pyridine nucleotide-disulfide oxidoreductase domain-containing protein (TGGT1_207620) in Toxoplasma gondii

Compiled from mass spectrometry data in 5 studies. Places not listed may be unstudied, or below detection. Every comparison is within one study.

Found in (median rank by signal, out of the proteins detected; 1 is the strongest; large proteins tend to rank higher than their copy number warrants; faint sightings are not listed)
tachyzoites: #200 of 4400 (3 studies, 62 to 320)
cultured cells: #260 of 2600 (1 study)

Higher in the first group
Toxoplasma gondii infection vs uninfected — cultured human cells — quantified only in infected (n=6)